# Otud6a (OTU domain-containing protein 6A) in Mus musculus [Q6IE21]

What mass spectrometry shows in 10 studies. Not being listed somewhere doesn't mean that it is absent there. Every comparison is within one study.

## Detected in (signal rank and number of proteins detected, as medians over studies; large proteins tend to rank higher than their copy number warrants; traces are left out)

- spermatocytes | rank 1600 of 7000 (1 study)
- round spermatids | rank 2500 of 6100 (2 studies, 1500 to 3400)
- embryonic stem cells | rank 3500 of 7200 (3 studies, 3000 to 4200)
- spermatogonia | rank 3000 of 4600 (1 study)
- testis | rank 4400 of 8400 (3 studies, 2900 to 5200)

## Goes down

- mouse embryonic stem cells (E14TG2a) differentiated towards epiblast-like cells | 48 h of epiblast-like cell induction vs untreated | 2.2× (n=4)
- mouse embryonic stem cells (E14TG2a) differentiated towards epiblast-like cells | 72 h of epiblast-like cell induction vs untreated | 3.3× (n=4)
- mouse embryonic stem cell-derived gastruloids | 72 h vs 0 h | quantified only in 0 h (n=3)
- mouse embryonic stem cell-derived gastruloids | 96 h vs 0 h | quantified only in 0 h (n=3)
- mouse embryonic stem cell-derived gastruloids | 120 h vs 0 h | quantified only in 0 h (n=3)
- sorted male germ cells from mouse testis | early diplotene vs late pachytene spermatocytes | 1.5× (n=3)

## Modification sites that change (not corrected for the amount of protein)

- S2 phosphorylation (Q6IE21): mouse embryonic stem cells (E14TG2a) differentiated towards epiblast-like cells | 72 h of epiblast-like cell induction vs untreated | 8.1× lower (n=4)